Title: Osgepl1 – tRNA N6-adenosine threonylcarbamoyltransferase, mitochondrial in Mus musculus

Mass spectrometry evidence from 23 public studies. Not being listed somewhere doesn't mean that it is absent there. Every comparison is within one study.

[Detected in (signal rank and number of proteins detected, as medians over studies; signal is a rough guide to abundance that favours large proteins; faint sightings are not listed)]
hepatoma cells [#2000 of 8600 (1 study)]
cardiomyocytes [#2200 of 5800 (2 studies, 2200 to 2300)]
heart left ventricle [#3100 of 5000 (1 study)]
left atrium [#3500 of 5300 (2 studies, 3200 to 3800)]
Th17 cells [#3700 of 6000 (1 study)]
hepatocytes [#4500 of 7100 (2 studies, 3900 to 5100)]
liver [#5300 of 8600 (6 studies, 4000 to 6300)]
B cells [#5100 of 7500 (1 study)]
kidney [#7400 of 11000 (1 study)]

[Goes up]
TLR9 ligand added vs none, in wild-type B cells stimulated with anti-IgM and anti-CD40 [splenic CD23+ B cells from mice, purified and stimulated in vitro]: 1.4x (n=4)
TLR9 ligand added vs none, in Rock1 knockout B cells stimulated with anti-IgM and anti-CD40 [splenic CD23+ B cells from mice, purified and stimulated in vitro]: 1.4x (n=4)
GATA-2 -77 enhancer mutant vs wild type [FACS-sorted blood progenitor cells from mice]: 1.9x (n=3)
CYLD-deficient vs wild-type, day 4 of reprogramming [mouse embryonic fibroblasts and early iPSC colonies during reprogramming with Yamanaka factors]: 1.6x (n=3)
liver-specific Lonp1 knockout vs wild type [liver of mice]: 3.1x (n=3)

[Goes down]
Compound 27 Elovl1 inhibitor (7 days) vs vehicle [membrane fraction of bone marrow cells from INR leukemic mice co-cultured with bone marrow endothelial cells]: 1.6x (n=3)
germline Ucp1 knockout vs wild type [brown adipose tissue of adult mice]: 1.4x (n=8)
heterozygous Chchd10 mutant knock-in vs wild type [heart tissue of mice]: 1.6x (n=4)
Pkp2 conditional knockout vs control [right ventricle of mice]: 1.6x (n=5)
high-fat diet, L-NAME and chronic hypoxia vs standard chow diet [right ventricle of adult mice]: 2x (n=4)